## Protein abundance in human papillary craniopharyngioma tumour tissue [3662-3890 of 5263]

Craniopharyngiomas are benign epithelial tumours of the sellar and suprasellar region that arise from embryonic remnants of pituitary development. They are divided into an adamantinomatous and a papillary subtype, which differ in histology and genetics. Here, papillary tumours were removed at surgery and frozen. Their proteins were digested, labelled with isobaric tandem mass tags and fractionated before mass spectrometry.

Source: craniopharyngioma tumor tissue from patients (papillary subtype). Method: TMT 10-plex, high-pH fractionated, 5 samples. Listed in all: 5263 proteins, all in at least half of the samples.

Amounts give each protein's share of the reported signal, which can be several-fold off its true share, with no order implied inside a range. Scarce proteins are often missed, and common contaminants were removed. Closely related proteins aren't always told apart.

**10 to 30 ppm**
A0A140VJX5 (Testicular tissue protein Li 202); A0A140VKC8 (Testis tissue sperm-binding protein Li 45a); A0A1B0GUH1 (Aminomethyltransferase); A8K5I6 (cDNA FLJ78643, highly similar to Homo sapiens cornulin (CRNN), mRNA); A8QI98 (Exosome complex exonuclease RRP44); ABCB10; ABCF1; ABRAXAS2; ACP5; AGFG1; AKT2; ARHGEF37; ASPSCR1.
ATG3; ATM; ATP11C; ATPAF1; ATPAF2; ATRX; B2R7I0 (cDNA, FLJ93451, highly similar to Homo sapiens thioredoxin domain containing 14 (TXNDC14), mRNA); B2RAF3 (cDNA, FLJ94877, highly similar to Homo sapiens placental protein 6 (PL6), mRNA); B2RAX1 (cDNA, FLJ95169); B2RBP3 (cDNA, FLJ95615, highly similar to Homo sapiens ubiquitin-activating enzyme E1C (UBA3 homolog, yeast)(UBE1C), mRNA); B2RCC8 (cDNA, FLJ95990); B2RE29 (cDNA, FLJ96893, highly similar to Homo sapiens nudix (nucleoside diphosphate linked moiety X)-typemotif 4 (NUDT4), mRNA); B3KME2 (cDNA FLJ10772 fis, clone NT2RP4000243, highly similar to Cartilage-associated protein).
B3KMR8 (cDNA FLJ12445 fis, clone NT2RM1000256, highly similar to Glucosamine--fructose-6-phosphateaminotransferase (isomerizing) 2 (EC 2.6.1.16)); B3KRU1 (cDNA FLJ34919 fis, clone NT2RP7002779, highly similar to Leucine-rich repeat-containing protein 8D); B3KTJ1 (cDNA FLJ38349 fis, clone FEBRA1000057, highly similar to PCTP-like protein); B3KTL8 (cDNA FLJ38476 fis, clone FEBRA2022504, highly similar to YTH domain protein 1); B3KY79 (cDNA FLJ46620 fis, clone TLUNG2000654, highly similar to Keratin, type II cytoskeletal 7); B4DI41 (cDNA FLJ55972, highly similar to Methyl-CpG-binding domain protein 1); B4E284 (cDNA FLJ51188, highly similar to N-acetylglucosamine-6-sulfatase (EC3.1.6.14)); B7Z507 (cDNA FLJ51036, highly similar to Matrix metalloproteinase-9 (EC3.4.24.35)); BAX; BGN; BIN1; BYSL; C11orf54.
C17orf75; C1GALT1; C2orf28; C7orf21; CANT1; CDC42BPG; CDK2; CDK5; CHKB; CHLSN; CHUK; CLYBL; COMMD8.
CREB1; CRNKL1; CSRP2; DDI2; DDX41; DDX54; DENND2D; DHRS9; DKFZP586J0619; DLGAP4; DMD; DMXL2; DTNB.
E5KLM1 (Mitochondrial dynamin-like 120 kDa protein); EHBP1L1; ELAVL4; EMILIN3; ENTPD3; ENY2; EPHB3; ERBIN; FAM174A; FAM98C; FARS2; FUCA2; GET4.
GLS; GSK3A; GTF3C3; H2BC20P; hCG_1773630; hCG_1993905; HEL-S-299; HMGA2; HMGN2; HOOK3; HRSP12; HSD17B7; IDI1.
IFT140; IGF1R; IGSF8; ILKAP; INPP5D; INTS13; INTS15; INTS5; IRF2BP2; ISY1; IVNS1ABP; K7N7A8 (Ubiquitin carboxyl-terminal hydrolase MINDY); KCTD21.
KDM5A; KIF1BP; KIF5C; LACTB2; LAD1; LILRB5; LIN7A; LYAR; MBP; MBTPS1; MCUB; MEGF6; MFSD6.
MORF4L1; MPDZ; MPG; MPV17; MPZL1; MRPL9; MRPS2; MRPS24; MRPS28; MSRA; NABP1; NASP; NCF4.
NDC1; NDUFA3; NEB; NEMF; NF2; NIPSNAP3B; NUDT2; NUMA1; OGA; OGT; OPLAH; P15RS; PARVB.
PCNP; PEX5; PGAM2; PGCP; PHF2; PHF6; PIGU; PIP4P1; PREX1; PRKAB1; PRKCB; PRODH; PRORP.
PTBP3; PYCR3; Q96K68 (cDNA FLJ14473 fis, clone MAMMA1001080, highly similar to Homo sapiens SNC73 protein (SNC73) mRNA); QPCT; RAB11FIP1; RAB23; RABGEF1; RAP2A; RARS2; RBM27; RBMS1; RBMS2; RCC1L.
RCOR3; RENBP; RETN; RFT1; RGS19; RIC8A; RNASEL; RPIA; RRP9; RRS1; S100A3; SCG5; SDSL.
SERPINI1; SESN3; SF3B5; SGCD; SH3KBP1; SHFL; SLC12A7; SLC14A1; SLC1A3; SLC25A25; SLC25A29; SLC46A1; SMAD4.
SMARCA4; SNAP25; SNCA; SRP19; SRPK2; STK38; STK38L; STX18; STX6; SVIP; SYT5; TACO1; TBC1D10A.
TBC1D23; TELO2; TGFB1; THOP1; TIAL1; TIMM8A; TIMP3; TMEM201; TPD52; TPRG1L; TRAM2; TRAPPC10; TRMT61B.
TRPM4; TUBAL3; TUBB8; TXNL4A; UBA52; WDR33; WDR36; WDR37.